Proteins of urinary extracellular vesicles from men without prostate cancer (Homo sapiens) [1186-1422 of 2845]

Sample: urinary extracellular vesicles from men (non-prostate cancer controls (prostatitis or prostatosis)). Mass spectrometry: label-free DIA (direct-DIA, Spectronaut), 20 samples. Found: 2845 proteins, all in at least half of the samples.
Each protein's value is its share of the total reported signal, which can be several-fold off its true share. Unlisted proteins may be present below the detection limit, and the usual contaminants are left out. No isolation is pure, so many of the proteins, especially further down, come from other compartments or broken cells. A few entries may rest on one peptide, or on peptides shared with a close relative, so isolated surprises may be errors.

1186. A0A087X2D8 [0.018%]
1187. Sorting nexin-3 (SNX3) [0.018%, usual location: early endosome and cytoplasmic vesicle]
1188. Adenosine 5'-monophosphoramidase HINT1 (HINT1) [0.018%, usual location: cytoplasm and nucleus]
1189. Desmoglein-2 (DSG2) [0.018%, usual location: cell membrane and cell junction]
1190. Tissue factor pathway inhibitor (TFPI) [0.018%, usual location: secreted and microsome membrane]
1191. Argininosuccinate lyase (ASL) [0.018%]
1192. Twinfilin-1 (TWF1) [0.018%, usual location: cytoplasm and cytoskeleton]
1193. Serine incorporator 5 (SERINC5) [0.018%, usual location: cell membrane and cytoplasm]
1194. Prothrombin (F2) [0.018%, usual location: secreted and extracellular space]
1195. EF-hand domain-containing protein D1 (EFHD1) [0.018%, usual location: mitochondrion]
1196. Ras-related protein Rab-21 (RAB21) [0.018%, usual location: endoplasmic reticulum and Golgi]
1197. PDZ domain-containing protein GIPC2 (GIPC2) [0.018%, usual location: cytoplasm]
1198. Alpha-centractin (ACTR1A) [0.018%, usual location: cytoplasm and cytoskeleton]
1199. Thioredoxin-dependent peroxide reductase, mitochondrial (PRDX3) [0.018%, usual location: mitochondrion and cytoplasm]
1200. Protein FAM3C (FAM3C) [0.018%, usual location: secreted and cytoplasmic vesicle]
1201. NEDD8-conjugating enzyme Ubc12 (UBE2M) [0.018%]
1202. Platelet-derived growth factor subunit A (PDGFA) [0.018%, usual location: secreted]
1203. Tetratricopeptide repeat protein 38 (TTC38) [0.018%]
1204. Trefoil factor 3 (TFF3) [0.018%, usual location: secreted and extracellular space]
1205. Glutathione S-transferase LANCL1 (LANCL1) [0.018%, usual location: cytoplasm and cell membrane]
1206. CXXC motif containing zinc binding protein (CZIB) [0.018%]
1207. Heat shock-related 70 kDa protein 2 (HSPA2) [0.018%, usual location: cytoplasm and cytoskeleton]
1208. 2-aminomuconic semialdehyde dehydrogenase (ALDH8A1) [0.018%, usual location: cytoplasm]
1209. Cadherin-related family member 5 (CDHR5) [0.018%]
1210. Complement component C7 (C7) [0.018%, usual location: secreted and target cell membrane]
1211. Tyrosine-protein kinase FRK (FRK) [0.018%, usual location: cytoplasm and nucleus]
1212. Lysophospholipase-like protein 1 (LYPLAL1) [0.018%, usual location: cytoplasm and cytosol]
1213. Serine/threonine-protein phosphatase 2A catalytic subunit beta isoform (PPP2CB) [0.018%, usual location: cytoplasm and nucleus]
1214. Septin-7 (SEPTIN7) [0.018%, usual location: cytoplasm and chromosome]
1215. Nidogen-1 (NID1) [0.018%, usual location: secreted and extracellular space]
1216. Interleukin enhancer-binding factor 2 (ILF2) [0.018%, usual location: nucleus and nucleolus]
1217. Epithelial sodium channel subunit gamma (SCNN1G) [0.018%, usual location: apical cell membrane]
1218. Protein O-linked-mannose beta-1,2-N-acetylglucosaminyltransferase 1 (POMGNT1) [0.018%, usual location: Golgi]
1219. IgG receptor FcRn large subunit p51 (FCGRT) [0.018%, usual location: cell membrane and endosome membrane]
1220. ADP-ribosylation factor 4 (ARF4) [0.018%, usual location: Golgi and membrane]
1221. Annexin A13 (ANXA13) [0.018%, usual location: apical cell membrane and cell membrane]
1222. Calponin-3 (CNN3) [0.018%]
1223. Solute carrier family 12 member 3 (SLC12A3) [0.018%, usual location: cell membrane and apical cell membrane]
1224. Serine/threonine-protein phosphatase PP1-alpha catalytic subunit (PPP1CA) [0.018%, usual location: cytoplasm and nucleus]
1225. Interferon alpha/beta receptor 1 (IFNAR1) [0.017%, usual location: cell membrane and late endosome]
1226. DnaJ homolog subfamily A member 2 (DNAJA2) [0.017%, usual location: membrane]
1227. Lymphocyte antigen 6D (LY6D) [0.017%, usual location: cell membrane]
1228. BTB/POZ domain-containing protein KCTD12 (KCTD12) [0.017%, usual location: presynaptic cell membrane and postsynaptic cell membrane]
1229. Retinoic acid receptor responder protein 1 (RARRES1) [0.017%, usual location: membrane and secreted]
1230. N-acylglucosamine 2-epimerase (RENBP) [0.017%]
1231. Atrial natriuretic peptide receptor 3 (NPR3) [0.017%, usual location: cell membrane]
1232. Xaa-Pro aminopeptidase 1 (XPNPEP1) [0.017%, usual location: cytoplasm and cytosol]
1233. Beta-1,3-N-acetylglucosaminyltransferase radical fringe (RFNG) [0.017%, usual location: Golgi]
1234. Asparagine--tRNA ligase, cytoplasmic (NARS1) [0.017%, usual location: cytoplasm]
1235. 5'-nucleotidase (NT5E) [0.017%, usual location: cell membrane]
1236. Vinculin (VCL) [0.017%, usual location: cell membrane and cell junction]
1237. Angiopoietin-related protein 6 (ANGPTL6) [0.017%, usual location: secreted]
1238. Annexin A3 (ANXA3) [0.017%]
1239. Claudin-2 (CLDN2) [0.017%, usual location: cell junction and tight junction]
1240. Clusterin-like protein 1 (CLUL1) [0.017%, usual location: secreted]
1241. Apoptosis regulator BAX (BAX) [0.017%, usual location: mitochondrion and cytoplasm]
1242. UTP--glucose-1-phosphate uridylyltransferase (UGP2) [0.017%, usual location: cytoplasm]
1243. Suppressor of tumorigenicity 14 protein (ST14) [0.017%, usual location: membrane]
1244. Ras-related GTP-binding protein C (RRAGC/RRAGD) [0.017%, usual location: cytoplasm and nucleus]
1245. 26S proteasome regulatory subunit 6A (PSMC3) [0.017%]
1246. Protein PALS1 (PALS1) [0.017%, usual location: Golgi and cell membrane]
1247. Transforming growth factor beta receptor type 3 (TGFBR3) [0.017%, usual location: cell membrane and secreted]
1248. Integral membrane protein 2C (ITM2C) [0.017%, usual location: lysosome and cell membrane]
1249. Tubulin-specific chaperone A (TBCA) [0.017%, usual location: cytoplasm and cytoskeleton]
1250. Tartrate-resistant acid phosphatase type 5 (ACP5) [0.017%, usual location: lysosome]
1251. GPI-linked NAD(P)(+)--arginine ADP-ribosyltransferase 1 (ART1) [0.017%, usual location: sarcoplasmic reticulum membrane]
1252. Fractalkine (CX3CL1) [0.017%, usual location: cell membrane and secreted]
1253. Small nuclear ribonucleoprotein Sm D3 (SNRPD3) [0.017%, usual location: cytoplasm and cytosol]
1254. Adenylosuccinate synthetase isozyme 2 (ADSS2) [0.017%, usual location: cytoplasm and mitochondrion]
1255. Adhesion G-protein coupled receptor F1 (ADGRF1) [0.017%, usual location: cell membrane and secreted]
1256. Ectonucleoside triphosphate diphosphohydrolase 6 (ENTPD6) [0.017%, usual location: Golgi and secreted]
1257. Di-N-acetylchitobiase (CTBS) [0.017%, usual location: lysosome]
1258. Transitional endoplasmic reticulum ATPase (VCP) [0.017%, usual location: cytoplasm and cytosol]
1259. Leukemia inhibitory factor receptor (LIFR) [0.017%, usual location: cell membrane and secreted]
1260. Membrane-spanning 4-domains subfamily A member 14 (MS4A14) [0.017%, usual location: membrane]
1261. T-complex protein 1 subunit epsilon (CCT5) [0.017%, usual location: cytoplasm and cytoskeleton]
1262. Tubulin polymerization-promoting protein family member 3 (TPPP3) [0.017%, usual location: cytoplasm and cytoskeleton]
1263. Collectrin (CLTRN) [0.017%, usual location: cell membrane]
1264. Large ribosomal subunit protein eL15 (RPL15) [0.017%, usual location: cytoplasm]
1265. Src substrate cortactin (CTTN) [0.017%, usual location: cytoplasm and cytoskeleton]
1266. Isopentenyl-diphosphate Delta-isomerase 1 (IDI1) [0.017%, usual location: peroxisome]
1267. N-acetyl-D-glucosamine kinase (NAGK) [0.017%]
1268. Metalloprotease TIKI2 (TRABD2B) [0.017%, usual location: cell membrane]
1269. Protein phosphatase 1 regulatory subunit 12B (PPP1R12B) [0.017%, usual location: cytoplasm and cytoskeleton]
1270. Calcineurin B homologous protein 1 (CHP1) [0.017%, usual location: nucleus and cytoplasm]
1271. Coatomer subunit beta' (COPB2) [0.017%, usual location: cytoplasm and cytosol]
1272. Serine hydrolase RBBP9 (RBBP9) [0.017%]
1273. Alkaline phosphatase, tissue-nonspecific isozyme (ALPL) [0.017%, usual location: cell membrane and extracellular vesicle membrane]
1274. Epidermal growth factor receptor kinase substrate 8-like protein 1 (EPS8L1) [0.017%, usual location: cytoplasm]
1275. Serine protease HTRA1 (HTRA1) [0.017%, usual location: cell membrane and secreted]
1276. Fetuin-B (FETUB) [0.017%, usual location: secreted]
1277. Transmembrane protein 52B (TMEM52B) [0.017%, usual location: membrane]
1278. DnaJ homolog subfamily A member 1 (DNAJA1) [0.017%, usual location: membrane and cytoplasm]
1279. Xylosyltransferase 2 (XYLT2) [0.017%, usual location: Golgi and secreted]
1280. Proto-oncogene tyrosine-protein kinase Src (SRC) [0.017%, usual location: cell membrane and mitochondrion]
1281. T-complex protein 1 subunit alpha (TCP1) [0.017%, usual location: cytoplasm and cytosol]
1282. NIF3-like protein 1 (NIF3L1) [0.017%, usual location: cytoplasm and nucleus]
1283. von Willebrand factor A domain-containing protein 1 (VWA1) [0.017%, usual location: secreted and extracellular space]
1284. Vitamin K-dependent protein C (PROC) [0.017%, usual location: secreted and Golgi]
1285. Trehalase (TREH) [0.017%, usual location: cell membrane]
1286. Protein SEC13 homolog (SEC13) [0.017%, usual location: cytoplasmic vesicle and copii-coated vesicle membrane]
1287. Ammonium transporter Rh type C (RHCG) [0.017%, usual location: cell membrane and apical cell membrane]
1288. Transcobalamin-2 (TCN2) [0.017%, usual location: secreted]
1289. ADP-ribosylation factor-like protein 6 (ARL6) [0.017%, usual location: cell projection and cilium membrane]
1290. Epidermal growth factor receptor kinase substrate 8 (EPS8) [0.017%, usual location: cytoplasm and cell cortex]
1291. Tetraspanin-6 (TSPAN6) [0.017%, usual location: membrane]
1292. Glycerol kinase (GK) [0.017%, usual location: mitochondrion and nucleus]
1293. Protocadherin gamma-C3 (PCDHGC3) [0.017%, usual location: cell membrane]
1294. Endothelial differentiation-related factor 1 (EDF1) [0.017%, usual location: cytoplasm and nucleus]
1295. Leucine-rich repeat-containing protein 15 (LRRC15) [0.017%, usual location: cell membrane]
1296. Alcohol dehydrogenase 1C (ADH1C) [0.017%, usual location: cytoplasm]
1297. Proteasome subunit beta type-3 (PSMB3) [0.017%, usual location: cytoplasm and nucleus]
1298. Leucine-rich repeat-containing protein 19 (LRRC19) [0.017%, usual location: membrane]
1299. Epididymis-specific alpha-mannosidase (MAN2B2) [0.017%, usual location: secreted]
1300. Claudin-10 (CLDN10) [0.017%, usual location: cell junction and tight junction]
1301. Neurofascin (NFASC) [0.017%, usual location: cell membrane and cell junction]
1302. Endophilin-A2 (SH3GL1) [0.016%, usual location: cytoplasm and early endosome membrane]
1303. Transmembrane protein 106A (TMEM106A) [0.016%, usual location: cell membrane]
1304. Guanine nucleotide-binding protein G(I)/G(S)/G(O) subunit gamma-5 (GNG5) [0.016%, usual location: cell membrane]
1305. WAS/WASL-interacting protein family member 2 (WIPF2) [0.016%, usual location: cytoplasm and cytoskeleton]
1306. Latexin (LXN) [0.016%, usual location: cytoplasm]
1307. Alanine aminotransferase 1 (GPT) [0.016%, usual location: cytoplasm]
1308. Neurogenic locus notch homolog protein 3 (NOTCH3) [0.016%, usual location: cell membrane and nucleus]
1309. Heterogeneous nuclear ribonucleoproteins C1/C2 (HNRNPC) [0.016%, usual location: nucleus]
1310. TOM1-like protein 1 (TOM1L1) [0.016%, usual location: Golgi and endosome membrane]
1311. Prefoldin subunit 2 (PFDN2) [0.016%, usual location: nucleus and cytoplasm]
1312. cAMP-dependent protein kinase type II-alpha regulatory subunit (PRKAR2A) [0.016%, usual location: cytoplasm and cell membrane]
1313. Ephrin type-A receptor 2 (EPHA2) [0.016%, usual location: cell membrane and cell projection]
1314. Immunoglobulin heavy variable 4/OR15-8 (non-functional) (IGHV4OR15-8) [0.016%]
1315. Vesicle-associated membrane protein 8 (VAMP8) [0.016%, usual location: lysosome and early endosome membrane]
1316. Neurocalcin-delta (NCALD) [0.016%]
1317. Coiled-coil and C2 domain-containing protein 1A (CC2D1A) [0.016%, usual location: cytoplasm and nucleus]
1318. SLIT and NTRK-like protein 4 (SLITRK4) [0.016%, usual location: membrane and cell membrane]
1319. Kinesin light chain 4 (KLC4) [0.016%, usual location: cytoplasm and cytoskeleton]
1320. Target of Nesh-SH3 (ABI3BP) [0.016%, usual location: secreted]
1321. Legumain (LGMN) [0.016%, usual location: lysosome]
1322. Histidine-rich glycoprotein (HRG) [0.016%, usual location: secreted]
1323. V-type proton ATPase subunit H (ATP6V1H) [0.016%, usual location: cytoplasmic vesicle and clathrin-coated vesicle membrane]
1324. Dual specificity mitogen-activated protein kinase kinase 1 (MAP2K1) [0.016%, usual location: cytoplasm and cytoskeleton]
1325. Large ribosomal subunit protein uL5 (RPL11) [0.016%, usual location: nucleus and nucleolus]
1326. 26S proteasome non-ATPase regulatory subunit 9 (PSMD9) [0.016%]
1327. Immunoglobulin heavy variable 4-4 (IGHV4-4) [0.016%, usual location: secreted and cell membrane]
1328. High affinity copper uptake protein 1 (SLC31A1) [0.016%, usual location: cell membrane and early endosome membrane]
1329. Ephrin type-B receptor 3 (EPHB3) [0.016%, usual location: cell membrane and cell projection]
1330. Ferritin light chain (FTL) [0.016%, usual location: cytoplasmic vesicle and autophagosome]
1331. Protein S100-A2 (S100A2) [0.016%]
1332. Choline transporter-like protein 1 (SLC44A1) [0.016%, usual location: cell membrane and mitochondrion]
1333. RILP-like protein 1 (RILPL1/RILPL2) [0.016%, usual location: cytoplasm and cytosol]
1334. Small ribosomal subunit protein eS8 (RPS8) [0.016%, usual location: cytoplasm and membrane]
1335. Decreased expression in renal and prostate cancer protein (DERPC) [0.016%, usual location: nucleus]
1336. Density-regulated protein (DENR) [0.016%, usual location: cytoplasm]
1337. Ubiquitin carboxyl-terminal hydrolase 14 (USP14) [0.016%, usual location: cytoplasm and cell membrane]
1338. 5'-AMP-activated protein kinase catalytic subunit alpha-1 (PRKAA1) [0.016%, usual location: cytoplasm and nucleus]
1339. Pyruvate kinase PKLR (PKLR) [0.016%]
1340. Protein FAM3A (FAM3A) [0.016%, usual location: secreted]
1341. Fibrinogen gamma chain (FGG) [0.016%, usual location: secreted]
1342. Tetraspanin-7 (TSPAN7) [0.016%, usual location: membrane]
1343. Histone H3-7 (H3-7) [0.016%, usual location: nucleus and chromosome]
1344. Thioredoxin-like protein 1 (TXNL1) [0.016%, usual location: cytoplasm and nucleus]
1345. Small ubiquitin-related modifier 2 (SUMO2) [0.016%, usual location: nucleus and pml body]
1346. Phosphomevalonate kinase (PMVK) [0.016%, usual location: cytoplasm and cytosol]
1347. Ubiquitin carboxyl-terminal hydrolase 5 (USP5) [0.016%, usual location: cytoplasm and stress granule]
1348. Glycerol-3-phosphate phosphatase (PGP) [0.016%]
1349. Thrombospondin type-1 domain-containing protein 7A (THSD7A) [0.016%, usual location: cell membrane and cell projection]
1350. Grancalcin (GCA) [0.016%, usual location: cytoplasm and cytoplasmic granule membrane]
1351. Thialysine N-epsilon-acetyltransferase (SAT2) [0.016%, usual location: cytoplasm]
1352. Glutaredoxin-1 (GLRX) [0.016%, usual location: cytoplasm]
1353. Actin-related protein 2/3 complex subunit 5 (ARPC5) [0.016%, usual location: cytoplasm and cytoskeleton]
1354. Adhesion G protein-coupled receptor L1 (ADGRL1) [0.016%, usual location: cell membrane and cell projection]
1355. Aldo-keto reductase family 1 member C3 (AKR1C3) [0.016%, usual location: cytoplasm]
1356. PDZ domain-containing protein GIPC1 (GIPC1) [0.016%, usual location: cytoplasm and membrane]
1357. Transmembrane protein 108 (TMEM108) [0.016%, usual location: membrane and postsynaptic density]
1358. Golgi-resident adenosine 3',5'-bisphosphate 3'-phosphatase (BPNT2) [0.016%, usual location: Golgi]
1359. Endophilin-A1 (SH3GL2) [0.016%, usual location: cytoplasm and membrane]
1360. C-C motif chemokine 14 (CCL14) [0.016%, usual location: secreted]
1361. C-C motif chemokine 2 (CCL2) [0.016%, usual location: secreted]
1362. Attractin (ATRN) [0.016%, usual location: cell membrane and secreted]
1363. Sulfotransferase 1A1 (SULT1A1) [0.016%, usual location: cytoplasm]
1364. Dipeptidyl peptidase 3 (DPP3) [0.016%, usual location: cytoplasm and cytosol]
1365. Protein S100-A16 (S100A16) [0.016%, usual location: nucleus and nucleolus]
1366. Heterogeneous nuclear ribonucleoprotein K (HNRNPK) [0.016%, usual location: cytoplasm and nucleus]
1367. Ubiquitin-like protein NEDD8 (NEDD8) [0.016%, usual location: nucleus]
1368. Mannosyl-oligosaccharide 1,2-alpha-mannosidase IC (MAN1C1) [0.016%, usual location: Golgi]
1369. Protein crumbs homolog 2 (CRB2) [0.016%, usual location: apical cell membrane and cytoplasm]
1370. Lysosomal proton-coupled steroid conjugate and bile acid symporter SLC46A3 (SLC46A3) [0.016%, usual location: lysosome]
1371. Transferrin receptor protein 2 (TFR2) [0.016%, usual location: cell membrane and cytoplasm]
1372. Jupiter microtubule associated homolog 2 (JPT2) [0.016%, usual location: cytoplasm and nucleus]
1373. Sorting nexin-18 (SNX18) [0.016%, usual location: endomembrane system and endosome membrane]
1374. Disabled homolog 2 (DAB2) [0.016%, usual location: cytoplasm and cytoplasmic vesicle]
1375. Obg-like ATPase 1 (OLA1) [0.016%, usual location: cytoplasm and nucleus]
1376. Cartilage oligomeric matrix protein (COMP) [0.015%, usual location: secreted and extracellular space]
1377. Pyridoxal phosphate homeostasis protein (PLPBP) [0.015%]
1378. Vacuolar protein sorting-associated protein 26A (VPS26A) [0.015%, usual location: cytoplasm and endosome membrane]
1379. Nucleosome assembly protein 1-like 4 (NAP1L4) [0.015%, usual location: nucleus and cytoplasm]
1380. Uroplakin-3b (UPK3B) [0.015%, usual location: cell membrane]
1381. Collagen alpha-3(VI) chain (COL6A3) [0.015%, usual location: secreted and extracellular space]
1382. CYFIP-related Rac1 interactor B (CYRIB) [0.015%, usual location: membrane and mitochondrion]
1383. MARCKS-related protein (MARCKSL1) [0.015%, usual location: cytoplasm and cytoskeleton]
1384. Neuroblast differentiation-associated protein AHNAK (AHNAK) [0.015%, usual location: nucleus]
1385. Inactive carboxypeptidase-like protein X2 (CPXM2) [0.015%, usual location: secreted]
1386. UDP-GlcNAc:betaGal beta-1,3-N-acetylglucosaminyltransferase 8 (B3GNT8) [0.015%, usual location: Golgi]
1387. Phospholipase B-like 1 (PLBD1) [0.015%, usual location: lysosome]
1388. Kielin cysteine rich BMP regulator (KCP) [0.015%]
1389. Alpha-1,3-mannosyl-glycoprotein 2-beta-N-acetylglucosaminyltransferase (MGAT1) [0.015%, usual location: Golgi and cytoplasm]
1390. Serine/threonine-protein phosphatase 2A activator (PTPA) [0.015%, usual location: cytoplasm and nucleus]
1391. Procollagen-lysine,2-oxoglutarate 5-dioxygenase 1 (PLOD1) [0.015%, usual location: rough endoplasmic reticulum membrane]
1392. Regucalcin (RGN) [0.015%, usual location: cytoplasm]
1393. Protein kinase C and casein kinase substrate in neurons protein 3 (PACSIN3) [0.015%, usual location: cytoplasm and cell membrane]
1394. Immunoglobulin heavy variable 4-28 (IGHV4-28) [0.015%, usual location: secreted and cell membrane]
1395. Unconventional myosin-Ib (MYO1B) [0.015%]
1396. Secreted Ly-6/uPAR-related protein 1 (SLURP1) [0.015%, usual location: secreted]
1397. DNA repair nuclease/redox regulator APEX1 (APEX1) [0.015%, usual location: nucleus and nucleolus]
1398. Cysteine-rich secretory protein 3 (CRISP3) [0.015%, usual location: secreted]
1399. V-type proton ATPase subunit B, kidney isoform (ATP6V1B1) [0.015%, usual location: apical cell membrane and basolateral cell membrane]
1400. Tubulin alpha-1C chain (TUBA1C) [0.015%, usual location: cytoplasm and cytoskeleton]
1401. V-type proton ATPase subunit C 1 (ATP6V1C1) [0.015%, usual location: cytoplasmic vesicle and secretory vesicle]
1402. CD276 antigen (CD276) [0.015%, usual location: membrane]
1403. Ubiquitin-like-conjugating enzyme ATG3 (ATG3) [0.015%, usual location: cytoplasm]
1404. Tropomyosin 3 (TPM3) [0.015%]
1405. Transaldolase (TALDO1) [0.015%, usual location: nucleus and cytoplasm]
1406. Alpha-amylase 2B (AMY2B) [0.015%, usual location: secreted]
1407. T-cell antigen CD7 (CD7) [0.015%, usual location: membrane]
1408. Low-density lipoprotein receptor-related protein 6 (LRP6) [0.015%, usual location: cell membrane and endoplasmic reticulum]
1409. Breast carcinoma-amplified sequence 1 (BCAS1) [0.015%, usual location: cytoplasm]
1410. Peptidyl-prolyl cis-trans isomerase-like 1 (PPIL1) [0.015%, usual location: nucleus]
1411. Coagulation factor IX (F9) [0.015%, usual location: secreted]
1412. Phospholipid phosphatase 3 (PLPP3) [0.015%, usual location: cell membrane and basolateral cell membrane]
1413. Cytochrome c oxidase assembly protein COX16 homolog, mitochondrial (COX16) [0.015%, usual location: mitochondrion]
1414. Unconventional myosin-VI (MYO6) [0.015%]
1415. Formylglycine-generating enzyme (SUMF1) [0.015%, usual location: endoplasmic reticulum]
1416. E3 ubiquitin-protein ligase TRIM47 (TRIM47) [0.015%, usual location: cytoplasm and nucleus]
1417. Cytoplasmic dynein 1 intermediate chain 2 (DYNC1I2) [0.015%, usual location: cytoplasm and cytoskeleton]
1418. Adhesion G-protein coupled receptor G6 (ADGRG6) [0.015%, usual location: cell membrane]
1419. Solute carrier family 2, facilitated glucose transporter member 2 (SLC2A2) [0.015%, usual location: cell membrane]
1420. Delta(3,5)-Delta(2,4)-dienoyl-CoA isomerase, mitochondrial (ECH1) [0.015%, usual location: mitochondrion and peroxisome]
1421. Large ribosomal subunit protein uL10 (RPLP0) [0.015%, usual location: nucleus and cytoplasm]
1422. Filamin-B (FLNB) [0.015%, usual location: cytoplasm and cell cortex]